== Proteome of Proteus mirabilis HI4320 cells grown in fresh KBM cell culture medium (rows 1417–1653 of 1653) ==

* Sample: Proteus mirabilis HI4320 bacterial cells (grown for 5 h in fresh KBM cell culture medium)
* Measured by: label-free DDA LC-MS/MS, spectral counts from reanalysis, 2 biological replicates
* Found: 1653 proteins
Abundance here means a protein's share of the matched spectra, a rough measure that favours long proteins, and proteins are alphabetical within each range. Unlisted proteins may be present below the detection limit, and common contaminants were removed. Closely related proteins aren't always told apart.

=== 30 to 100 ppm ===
* A0A0J1CDL2 – Transcriptional regulator MraZ
* AM402_00465 – Miniconductance mechanosensitive channel MscM
* AM402_01175 – Amidohydrolase
* AM402_02120 – Fimbria/pilus periplasmic chaperone
* AM402_02965 – LacI family DNA-binding transcriptional regulator
* AM402_02970 – DUF4291 domain-containing protein
* AM402_03145 – ABC transporter substrate-binding protein
* AM402_03360 – DUF5339 domain-containing protein
* AM402_03580 – Probable metal-binding protein (DUF2387)
* AM402_04280 – DUF459 domain-containing protein
* AM402_04545 – DUF3577 domain-containing protein
* AM402_05250 – DNA polymerase III subunit epsilon
* AM402_05575 – Patatin family protein
* AM402_06145 – tRNA threonylcarbamoyladenosine dehydratase
* AM402_07585 – UPF0231 protein AM402_07585
* AM402_08145 – YkgJ family cysteine cluster protein
* AM402_08925 – Lipoprotein
* AM402_09700 – Basal-body rod modification protein FlgD
* AM402_10240 – Response regulator
* AM402_10590 – Helix-turn-helix transcriptional regulator
* AM402_11275 – Hydrolase
* AM402_12645 – Hemolysin D
* AM402_13440 – Kinase
* AM402_13605 – DUF1722 domain-containing protein
* AM402_14895 – SAM-dependent methyltransferase
* AM402_15550 – ATP-dependent endonuclease
* AM402_15560 – NAD(P)-dependent oxidoreductase
* AM402_15830 – Cystathionine beta-lyase
* AM402_16315 – Adhesin
* AM402_16755 – Protein-disulfide reductase
* AM402_18640 – LemA family
* AM402_18650 – DUF2526 family protein
* AM402_18745 – C4-dicarboxylate ABC transporter
* AM402_19875 – Cell shape-determining protein MreC
* argA – Amino-acid acetyltransferase
* brnQ_5 – Branched-chain amino acid transport system carrier protein
* cca – Multifunctional CCA protein
* copC – Copper resistance protein C
* cpxA – histidine kinase
* crl – Sigma factor-binding protein Crl
* cya – Adenylate cyclase
* cydD – Cysteine/glutathione ABC transporter membrane /ATP-binding component
* cysZ – Sulfate transporter CysZ
* deoB_1 – Phosphopentomutase
* eda_2 – 2-dehydro-3-deoxyphosphogluconate aldolase
* envC – Exported polysaccharide deacetylase
* flgI – Flagellar P-ring protein
* flgL – Flagellar hook-associated protein FlgL
* folK – 2-amino-4-hydroxy-6-hydroxymethyldihydropteridine pyrophosphokinase
* ftsN – Cell division protein FtsN
* galK – Galactokinase
* glnL – Sensory histidine kinase/phosphatase NtrB
* glpT – Glycerol-3-phosphate transporter
* gltC – LysR family transcriptional regulator
* greB – Transcription elongation factor GreB
* hexR – Transcriptional regulator HexR
* hisB – Histidine biosynthesis bifunctional protein HisB
* hisH – Imidazole glycerol phosphate synthase subunit HisH
* holA – DNA polymerase III subunit delta
* holE2 – DNA polymerase III subunit theta
* hybE – Hydrogenase
* hydN – Electron transport protein
* I3679_003035 – YceI family protein
* I3679_017950 – MutL C-terminal dimerisation domain-containing protein
* ilvN – acetolactate synthase
* ipk – 4-diphosphocytidyl-2-C-methyl-D-erythritol kinase
* ispD_2 – 2-C-methyl-D-erythritol 4-phosphate cytidylyltransferase
* lolB – Outer-membrane lipoprotein LolB
* lolD_1 – Lipoprotein-releasing system ATP-binding protein LolD
* lptF – Lipopolysaccharide export system permease protein LptF
* lpxM – Lipid A biosynthesis acyltransferase
* mlaA – Phospholipid-binding lipoprotein MlaA
* mlaB – Lipid asymmetry maintenance protein MlaB
* mrdB – Peptidoglycan glycosyltransferase MrdB
* mrpC – Fimbrial outer membrane usher protein
* mscM_3 – Mechanosensing system component YbdG
* mscS_1 – Small-conductance mechanosensitive channel
* msrC – Free methionine-R-sulfoxide reductase
* NCTC10975_01790 – Uncharacterized protein
* NCTC10975_02636 – LexA regulated protein
* NCTC11938_00896 – Phage protein
* NCTC11938_00897 – Phage protein
* NCTC11938_01069 – DUF6484 domain-containing protein
* nhaB – Na(+)/H(+) antiporter NhaB
* nnrD – ADP-dependent (S)-NAD(P)H-hydrate dehydratase
* nuoA – NADH-quinone oxidoreductase subunit A
* nuoH – NADH-quinone oxidoreductase subunit H
* parD1 – Antitoxin ParD
* pdhR_2 – Pyruvate dehydrogenase complex repressor
* pilX3 – Conjugal transfer protein PilX3-PilX4
* plsX – Phosphate acyltransferase
* PM64421a_00046 – DNA topoisomerase
* PM64421b_00020 – Putative membrane protein
* pspB – Envelope stress response membrane protein PspB
* ptrA – Protease 3
* purP – Permease
* PW210_000443 – Glycoside hydrolase family 65 protein
* PW210_001548 – Tyrosine decarboxylase
* PW210_002477 – Endonuclease
* PW210_002501 – Uncharacterized protein
* PW210_002687 – HAAAP family serine/threonine permease
* PW210_002986 – Glycosyltransferase family 9 protein
* PW210_003126 – DEAD/DEAH box helicase
* PW210_003293 – Recombinase family protein
* PW210_003578 – LysR family transcriptional regulator
* queE – 7-carboxy-7-deazaguanine synthase
* raiA – Ribosomal subunit interface protein
* rbsK_4 – Ribokinase
* rcsC – Sensor histidine kinase RcsC
* rimI – [Ribosomal protein bS18]-alanine N-acetyltransferase
* rimJ – [Ribosomal protein uS5]-alanine N-acetyltransferase
* rimL – Acetyltransferase
* rpoE – RNA polymerase sigma factor
* rpoN – RNA polymerase sigma-54 factor
* sapA – Peptide transport periplasmic protein
* sdhD – Succinate dehydrogenase hydrophobic membrane anchor subunit
* smvR – SmvR
* sufS – Cysteine desulfurase
* thiJ – DJ-1 family protein
* trmA – tRNA/tmRNA (uracil-C(5))-methyltransferase
* trpB – Tryptophan synthase beta chain
* ulaC – PTS mannitol transporter subunit IIA
* wecD – dTDP-fucosamine acetyltransferase
* wemN – WemN
* yacG – DNA gyrase inhibitor YacG
* ybbJ – Inner membrane protein ybbJ
* ybhL – Bax inhibitor-1/YccA family protein
* yccU – CoA-binding protein
* yedF – Putative sulfur carrier protein YedF
* yggG_2 – Peptidase
* yqcC – Domain of uncharacterized function, DUF446

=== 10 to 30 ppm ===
* A0A0H3VEC6 – TraW
* A0A1Z1SR89 – Integrative conjugative element protein, RAQPRD family
* A0A2X1XD69 – Sulfur carrier protein TusA
* aldB – Aldehyde dehydrogenase
* AM402_00585 – Uroporphyrinogen-III synthase
* AM402_02615 – Probable fimbrial chaperone EcpB
* AM402_03720 – HAD family hydrolase
* AM402_05025 – 4Fe-4S dicluster domain-containing protein
* AM402_05615 – Aspartate aminotransferase family protein
* AM402_08050 – N-acetyltransferase
* AM402_08920 – YfcL family protein
* AM402_08970 – DedA family protein
* AM402_09305 – Helix-turn-helix transcriptional regulator
* AM402_09780 – Flagellar hook-length control protein FliK
* AM402_10195 – Neutral zinc metallopeptidase
* AM402_11835 – Envelope stress response membrane protein PspC
* AM402_12900 – UPF0260 protein AM402_12900
* AM402_13505 – MCE family protein
* AM402_14415 – Lipoprotein
* AM402_15780 – Molybdopterin-synthase adenylyltransferase
* AM402_15840 – Uncharacterized protein
* AM402_16320 – Transcriptional regulator
* AM402_17075 – HlyC/CorC family transporter
* AM402_19750 – Outer membrane lipid asymmetry maintenance protein MlaD
* AM402_20410 – Na+/H+ antiporter
* AM402_20565 – DUF4223 domain-containing protein
* apaH – Bis(5'-nucleosyl)-tetraphosphatase, symmetrical
* argC – N-acetyl-gamma-glutamyl-phosphate reductase
* cbpM – Chaperone modulator CbpM
* cspE – Cold shock domain-containing protein
* cyoC – Cytochrome bo(3) ubiquinol oxidase subunit 3
* dkgB – 2,5-didehydrogluconate reductase DkgB
* dnaG – DNA primase
* dppB – Dipeptide ABC transporter permease DppB
* dusC – tRNA-dihydrouridine(16) synthase
* emrA – Multidrug efflux MFS transporter periplasmic adaptor subunit EmrA
* eptB – Kdo(2)-lipid A phosphoethanolamine 7''-transferase
* feoA – Ferrous iron transport protein A
* flgF – Flagellar basal-body rod protein FlgF
* fliA – RNA polymerase sigma factor FliA
* fliH – Flagellar assembly protein FliH
* fliT – Flagellar protein FliT
* ftsL – Cell division protein FtsL
* galM – Aldose 1-epimerase
* glpA – Glycerol-3-phosphate dehydrogenase
* glpC – Anaerobic glycerol-3-phosphate dehydrogenase subunit C
* glsA – Glutaminase
* hicB – Antitoxin HicB
* hisD_2 – histidinol dehydrogenase
* hslR – Heat shock protein 15
* HZ283_12965 – RpoE-regulated lipoprotein
* HZ283_14605 – PBSX family phage terminase large subunit
* I3679_001690 – Helix-turn-helix domain-containing protein
* I3679_009755 – SDR family oxidoreductase
* I3679_021000 – MurR/RpiR family transcriptional regulator
* kefA_2 – Potassium efflux protein KefA
* lyr – Lysine racemase
* maf – 7-methyl-GTP pyrophosphatase
* mdtA – Multidrug resistance protein MdtA
* metI – D-methionine transport system permease protein MetI
* metQ_4 – Putative D-methionine-binding lipoprotein
* mltG – Endolytic murein transglycosylase
* modC – Molybdenum ABC transporter ATP-binding protein ModC
* mraY – Phospho-N-acetylmuramoyl-pentapeptide-transferase
* msrB – Peptide methionine sulfoxide reductase MsrB
* mutL_1 – DNA mismatch repair protein MutL
* mutY – Adenine DNA glycosylase
* NCTC10975_03786 – Fimbrial operon regulator
* NCTC11938_00686 – Protein of uncharacterized function (DUF2511)
* NCTC11938_01064 – Uncharacterized protein
* NCTC11938_02266 – Uncharacterized protein involved in outer membrane biogenesis
* NCTC11938_02901 – Predicted methyltransferase (Contains TPR repeat)
* NCTC11938_03699 – Putative toxin YafO
* nqrM – (Na+)-NQR maturation NqrM
* nrdH – Glutaredoxin-like protein NrdH
* pabC – Aminodeoxychorismate lyase
* pldB – Lysophospholipase L2
* pncC – Nicotinamide-nucleotide amidase
* potC – Spermidine/putrescine transport system permease protein PotC
* PW210_000839 – peptidylprolyl isomerase
* PW210_001400 – Metal ABC transporter substrate-binding protein
* PW210_002760 – Sugar phosphate isomerase/epimerase
* PW210_003011 – Spy/CpxP family protein refolding chaperone
* PW210_003410 – Acetyltransferase
* PW210_003863 – MurR/RpiR family transcriptional regulator
* PW210_003997 – Transposase
* recG – ATP-dependent DNA helicase RecG
* rnhA – Ribonuclease H
* rnpA – Ribonuclease P protein component
* rpmI – Large ribosomal subunit protein bL35
* rscR – Putative DNA-binding transcriptional regulator
* sapD – ABC transporter ATP-binding protein
* sbcD – Nuclease SbcCD subunit D
* sufA – Scaffold protein for iron-sulfur cluster assembly
* tdcB – L-threonine dehydratase catabolic TdcB
* tsr_5 – Methyl-accepting chemotaxis protein
* tusE – Sulfurtransferase
* ubiJ – Ubiquinone biosynthesis accessory factor UbiJ
* xni – Flap endonuclease Xni
* yajD – Putative HNH nuclease YajD
* ybgC – Acyl-CoA thioester hydrolase YbgC
* ydfH_2 – GntR-family transcriptional regulator
* yhjD – Inner membrane protein YhjD
* yiiM – 6-N-hydroxylaminopurine resistance protein
* yqjA – DedA family protein
* zntB – Zinc transport protein ZntB